VC_2305 Outer membrane protein OmpK, Vibrio cholerae [Q9KPR1]

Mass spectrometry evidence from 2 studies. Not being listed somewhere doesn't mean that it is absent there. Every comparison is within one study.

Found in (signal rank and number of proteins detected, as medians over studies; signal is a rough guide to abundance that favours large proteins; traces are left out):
- cultured cells	rank 170 of 2200 (1 study)

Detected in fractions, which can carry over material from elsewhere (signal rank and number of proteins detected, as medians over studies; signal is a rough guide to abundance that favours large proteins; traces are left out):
- cultured cells, membranes	rank 84 of 1700 (1 study)

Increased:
- luxO and hapR double knockout vs luxO knockout [Vibrio cholerae cells]: 1.5-fold (n=4)

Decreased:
- rpoN knockout vs wild type [Vibrio cholerae cells]: 2.8-fold (n=4)
- luxO knockout vs wild type [Vibrio cholerae cells]: 2.3-fold (n=4)
- rpoN knockout vs parent strain [Vibrio cholerae N16961 cells]: 1.6-fold (n=4)
- hapR complemented vs parent strain [Vibrio cholerae N16961 cells]: 1.3-fold (n=4)